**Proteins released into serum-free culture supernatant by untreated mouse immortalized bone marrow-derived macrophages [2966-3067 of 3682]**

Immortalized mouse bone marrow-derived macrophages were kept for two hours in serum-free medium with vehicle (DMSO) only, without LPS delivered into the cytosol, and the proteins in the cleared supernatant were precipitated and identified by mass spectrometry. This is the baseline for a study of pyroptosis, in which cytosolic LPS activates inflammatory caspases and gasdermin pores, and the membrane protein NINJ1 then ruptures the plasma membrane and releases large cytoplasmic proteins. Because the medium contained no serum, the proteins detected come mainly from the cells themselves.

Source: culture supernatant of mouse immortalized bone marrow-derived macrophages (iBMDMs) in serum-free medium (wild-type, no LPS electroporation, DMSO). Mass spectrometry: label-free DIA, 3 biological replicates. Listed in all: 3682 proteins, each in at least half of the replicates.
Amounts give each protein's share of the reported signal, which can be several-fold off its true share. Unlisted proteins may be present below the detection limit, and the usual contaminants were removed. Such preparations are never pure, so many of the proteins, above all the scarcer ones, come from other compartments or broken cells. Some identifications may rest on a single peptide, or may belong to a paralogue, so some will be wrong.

Hyaluronan mediated motility receptor (Hmmr) [Q00547]: 14 ppm, annotated in: cell surface and cytoplasm; SEC24 homolog D, COPII coat complex component (Sec24d) [Q6NXL1]: 14 ppm; Trafficking protein particle complex subunit 3 (Trappc3) [O55013]: 14 ppm, annotated in: Golgi and endoplasmic reticulum; Glutaryl-CoA dehydrogenase, mitochondrial (Gcdh) [Q60759]: 14 ppm, annotated in: mitochondrion; COX assembly mitochondrial protein homolog (Cmc1) [Q9CPZ8]: 14 ppm, detected in 2 of 3, annotated in: mitochondrion; Nucleobindin-2 (Nucb2) [P81117]: 14 ppm, annotated in: cytoplasm and perikaryon; Paired amphipathic helix protein Sin3a (Sin3a) [Q60520]: 13 ppm, detected in 2 of 3, annotated in: nucleus and nucleolus; Actin-related protein 10 (Actr10) [Q9QZB7]: 13 ppm, annotated in: cytoplasm and cytoskeleton; 3-mercaptopyruvate sulfurtransferase (Mpst) [Q99J99]: 13 ppm, detected in 2 of 3, annotated in: cytoplasm and mitochondrion; E3 ubiquitin-protein ligase RNF25 (Rnf25) [Q9QZR0]: 13 ppm, annotated in: cytoplasm; Toll-interacting protein (Tollip) [Q9QZ06]: 13 ppm, annotated in: cytoplasm and endosome; ATP synthase peripheral stalk subunit F6, mitochondrial (Atp5pf) [P97450]: 13 ppm, annotated in: mitochondrion; tRNA (guanine(10)-N(2))-methyltransferase TRMT11 (Trmt11) [Q9CWH5]: 13 ppm, detected in 2 of 3, annotated in: cytoplasm; BRCA1-A complex subunit RAP80 (Uimc1) [Q5U5Q9]: 13 ppm, annotated in: nucleus.
Brefeldin A-inhibited guanine nucleotide-exchange protein 1 (Arfgef1) [G3X9K3]: 13 ppm, detected in 2 of 3, annotated in: cytoplasm and perinuclear region; Ankyrin repeat and KH domain containing 1 (Ankhd1) [E9PUR0]: 13 ppm; CD109 antigen (Cd109) [Q8R422]: 13 ppm, detected in 2 of 3, annotated in: cell membrane; N-alpha-acetyltransferase 30 (Naa30) [Q8CES0]: 13 ppm, annotated in: cytoplasm and nucleus; Histone H3.3C (H3-5/H3-3a) [P02301]: 13 ppm, detected in 2 of 3, annotated in: nucleus and chromosome; DNA-directed RNA polymerase III subunit RPC8 (Polr3h) [Q9D2C6]: 13 ppm, detected in 2 of 3, annotated in: nucleus; Mixed lineage kinase domain-like protein (Mlkl) [Q9D2Y4]: 13 ppm, annotated in: cytoplasm and cell membrane; DNA-directed RNA polymerase III subunit RPC3 (Polr3c) [Q9D483]: 13 ppm, annotated in: nucleus; POU domain, class 2, transcription factor 2 (Pou2f2) [Q00196]: 13 ppm, detected in 2 of 3, annotated in: cytoplasm and nucleus; Activity-dependent neuroprotector homeobox protein (Adnp) [Q9Z103]: 13 ppm, annotated in: nucleus and chromosome; Selenocysteine-specific elongation factor (Eefsec) [Q9JHW4]: 13 ppm, annotated in: cytoplasm and nucleus; Syntaxin-binding protein 3 (Stxbp3) [Q60770]: 13 ppm, annotated in: cytoplasm and cytosol; Fatty acyl-CoA reductase 1 (Far1) [Q922J9]: 13 ppm, annotated in: peroxisome; Thiosulfate sulfurtransferase/rhodanese-like domain-containing protein 3 (Tstd3) [Q9D0B5]: 13 ppm.
Tyrosine-protein phosphatase non-receptor type 2 (Ptpn2) [Q06180]: 13 ppm, annotated in: endoplasmic reticulum and nucleus; Tissue alpha-L-fucosidase (Fuca1) [Q99LJ1]: 13 ppm, annotated in: lysosome; RNA-binding protein 5 (Rbm5) [Q91YE7]: 13 ppm, annotated in: nucleus; Synergin gamma (Synrg) [Q5SV85]: 13 ppm, annotated in: cytoplasm and cytosol; SH3 domain-containing kinase-binding protein 1 (Sh3kbp1) [Q8R550]: 13 ppm, detected in 2 of 3, annotated in: cytoplasm and cytoskeleton; Cell division cycle protein 16 homolog (Cdc16) [Q8R349]: 13 ppm; 55 kDa erythrocyte membrane protein (Mpp1) [P70290]: 13 ppm, annotated in: cell membrane and cell projection; Cytoplasmic dynein 2 intermediate chain 2 (Dync2i2) [Q5U4F6]: 13 ppm, detected in 2 of 3, annotated in: cytoplasm and cytoskeleton; Nucleolar complex protein 2 homolog (Noc2l) [Q9WV70]: 13 ppm, annotated in: nucleus and nucleoplasm; Metastasis-associated protein MTA1 (Mta1) [Q8K4B0]: 13 ppm, annotated in: nucleus and cytoplasm; Arginyl-tRNA--protein transferase 1 (Ate1) [Q9Z2A5]: 13 ppm, annotated in: nucleus and cytoplasm; Dynamin-like GTPase OPA1, mitochondrial (Opa1) [P58281]: 13 ppm, annotated in: mitochondrion; WD repeat-containing protein 3 (Wdr3) [Q8BHB4]: 13 ppm, annotated in: nucleus and nucleolus; Cytoplasmic FMR1-interacting protein 2 (Cyfip2) [Q5SQX6]: 13 ppm, detected in 2 of 3, annotated in: cytoplasm and nucleus.
Testis-expressed protein 30 (Tex30) [Q3TUU5]: 13 ppm; Astrocytic phosphoprotein PEA-15 (Pea15) [Q62048]: 13 ppm, annotated in: cytoplasm; UBX domain-containing protein 4 (Ubxn4) [A0A0R4J078]: 13 ppm; ATP synthase F(0) complex subunit k, mitochondrial (Atp5mk) [Q78IK2]: 13 ppm, detected in 2 of 3, annotated in: mitochondrion; ATP-dependent RNA helicase DDX24 (Ddx24) [Q9ESV0]: 13 ppm, detected in 2 of 3, annotated in: cytoplasm and nucleus; CD82 antigen (Cd82) [P40237]: 13 ppm, annotated in: cell membrane and cytoplasmic vesicle; EEF1A lysine methyltransferase 2 (Eef1akmt2) [Q9D853]: 12 ppm, detected in 2 of 3, annotated in: cytoplasm and nucleus; Septin-10 (Septin10) [Q8C650]: 12 ppm, annotated in: cytoplasm and cytoskeleton; LIM domain and actin-binding protein 1 (Lima1) [Q9ERG0]: 12 ppm, detected in 2 of 3, annotated in: cytoplasm and cell junction; Threonine--tRNA ligase 2, cytoplasmic (Tars3) [Q8BLY2]: 12 ppm, detected in 2 of 3, annotated in: cytoplasm and nucleus; Transforming growth factor beta-1 proprotein (Tgfb1) [P04202]: 12 ppm, annotated in: secreted and extracellular space; BOS complex subunit NOMO1 (Nomo1) [Q6GQT9]: 12 ppm, annotated in: endoplasmic reticulum; Leucine zipper protein 1 (Luzp1) [Q8R4U7]: 12 ppm, annotated in: cytoplasm and cytoskeleton; YLP motif containing 1 (Ylpm1) [D3YWX2]: 12 ppm.
Mitochondrial import inner membrane translocase subunit TIM44 (Timm44) [O35857]: 12 ppm, annotated in: mitochondrion; RIKEN cDNA A430005L14 gene (A430005L14Rik) [E9PUH0]: 12 ppm; Ribonuclease P protein subunit p40 (Rpp40) [Q8R1F9]: 12 ppm, annotated in: nucleus and nucleolus; DNA topoisomerase 2-beta (Top2b) [Q64511]: 12 ppm, annotated in: nucleus and nucleolus; Phosphatase and actin regulator 4 (Phactr4) [Q501J7]: 12 ppm, annotated in: cytoplasm and cell projection; Tumor necrosis factor receptor type 1-associated DEATH domain protein (Tradd) [Q3U0V2]: 12 ppm, detected in 2 of 3, annotated in: nucleus and cytoplasm; DNA-directed RNA polymerase II subunit RPB4 (Polr2d) [Q9D7M8]: 12 ppm, annotated in: nucleus; Protein O-glucosyltransferase 1 (Poglut1) [Q8BYB9]: 12 ppm, annotated in: endoplasmic reticulum; Metallothionein-2 (Mt2) [P02798]: 12 ppm; UPF0488 protein C8orf33 homolog (Q3U6N9): 12 ppm; Cysteine-rich DPF motif domain-containing protein 1 (Cdpf1) [Q8R3A2]: 12 ppm, detected in 2 of 3; Nibrin (Nbn) [Q9R207]: 12 ppm, annotated in: nucleus and chromosome; Guanine nucleotide-binding protein subunit alpha-13 (Gna13) [P27601]: 12 ppm, annotated in: membrane and melanosome; Something about silencing protein 10 (Utp3) [Q9JI13]: 12 ppm, detected in 2 of 3, annotated in: nucleus and nucleolus.
Cytosolic iron-sulfur assembly component 3 (Ciao3) [Q7TMW6]: 12 ppm; Aspartyl/asparaginyl beta-hydroxylase (Asph) [Q8BSY0]: 12 ppm, annotated in: endoplasmic reticulum and sarcoplasmic reticulum membrane; E3 ubiquitin-protein ligase TRIM32 (Trim32) [Q8CH72]: 12 ppm, annotated in: cytoplasm; Protein canopy homolog 4 (Cnpy4) [Q8BQ47]: 12 ppm, annotated in: secreted; Ras association domain-containing protein 4 (Rassf4) [Q8CB96]: 12 ppm, detected in 2 of 3; Sulfhydryl oxidase 2 (Qsox2) [Q3TMX7]: 12 ppm, annotated in: membrane; Coiled-coil domain-containing protein 6 (Ccdc6) [D3YZP9]: 12 ppm, annotated in: cytoplasm and cytoskeleton; Golgin subfamily A member 3 (Golga3) [P55937]: 12 ppm, annotated in: cytoplasm and Golgi; Small ribosomal subunit protein uS7m (Mrps7) [Q80X85]: 12 ppm, annotated in: mitochondrion; TBC1 domain family member 17 (Tbc1d17) [Q8BYH7]: 12 ppm, annotated in: cytoplasmic vesicle and autophagosome; Pre-mRNA-splicing factor SYF1 (Xab2) [Q9DCD2]: 12 ppm, detected in 2 of 3, annotated in: nucleus; Kelch-like ECH-associated protein 1 (Keap1) [Q9Z2X8]: 12 ppm, annotated in: cytoplasm and nucleus; Scaffold attachment factor B2 (Safb2) [Q80YR5]: 12 ppm, annotated in: cytoplasm and nucleus; Huntingtin-interacting protein 1 (Hip1) [Q8VD75]: 12 ppm, annotated in: cytoplasm and nucleus.
Nucleolar protein 12 (Nol12) [Q8BG17]: 12 ppm, detected in 2 of 3, annotated in: nucleus and nucleolus; Interferon regulatory factor 2-binding protein 2 (Irf2bp2) [E9Q1P8]: 12 ppm, annotated in: cytoplasm and nucleus; Heterochromatin protein 1-binding protein 3 (Hp1bp3) [Q3TEA8]: 12 ppm, annotated in: nucleus and chromosome; ERO1-like protein beta (Ero1b) [Q8R2E9]: 12 ppm, annotated in: endoplasmic reticulum; Zinc finger CCCH domain-containing protein 13 (Zc3h13) [E9Q784]: 12 ppm, detected in 2 of 3, annotated in: nucleus and nucleoplasm; Protein THEMIS2 (Themis2) [Q91YX0]: 12 ppm, annotated in: nucleus and cytoplasm; U3 small nucleolar RNA-associated protein 18 homolog (Utp18) [Q5SSI6]: 12 ppm, annotated in: nucleus and nucleolus; Large ribosomal subunit protein uL18m (Mrpl18) [Q9CQL5]: 12 ppm, annotated in: mitochondrion; Protein numb homolog (Numb) [Q9QZS3]: 12 ppm, detected in 2 of 3, annotated in: cell membrane and endosome membrane; Large ribosomal subunit protein bL32m (Mrpl32) [Q9DCI9]: 12 ppm, annotated in: mitochondrion; Plakophilin-1 (Pkp1) [P97350]: 12 ppm, annotated in: nucleus and cytoplasm; GA-binding protein subunit beta-1 (Gabpb1) [Q00420]: 12 ppm, detected in 2 of 3, annotated in: nucleus; Adenylosuccinate synthetase isozyme 1 (Adss1) [P28650]: 12 ppm, detected in 2 of 3, annotated in: cytoplasm and membrane; Tyrosine--tRNA ligase, mitochondrial (Yars2) [Q8BYL4]: 11 ppm, annotated in: mitochondrion.
Ribosome biogenesis protein BRX1 homolog (Brix1) [Q9DCA5]: 11 ppm, annotated in: nucleus and nucleolus; RNA-binding protein 10 (Rbm10) [Q99KG3]: 11 ppm, annotated in: nucleus; CTP synthase 2 (Ctps2) [P70303]: 11 ppm; WASH complex subunit 3 (Washc3) [Q9CR27]: 11 ppm, annotated in: early endosome.